Cell division cycle protein 48, putative, expressed (LOC_Os03g05730), Oryza sativa

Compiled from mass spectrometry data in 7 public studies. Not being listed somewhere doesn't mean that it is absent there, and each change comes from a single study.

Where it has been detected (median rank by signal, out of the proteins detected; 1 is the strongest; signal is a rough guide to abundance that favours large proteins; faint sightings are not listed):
anther  no. 43 of 1700 (1 study)
shoot  no. 83 of 4300 (1 study)
shoot (Oryza sativa with Rhizoctonia solani)  no. 86 of 4300 (1 study)
seedling  no. 160 of 4200 (1 study)
leaf  no. 410 of 4500 (4 studies, 260 to 940)
leaf (Oryza sativa with Magnaporthe oryzae)  no. 480 of 2300 (1 study)

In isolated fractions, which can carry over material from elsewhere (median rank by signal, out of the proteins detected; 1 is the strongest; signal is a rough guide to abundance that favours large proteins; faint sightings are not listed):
shoot, extracellular vesicles  no. 220 of 3900 (1 study)
shoot, extracellular vesicles (Oryza sativa with Rhizoctonia solani)  no. 280 of 3300 (1 study)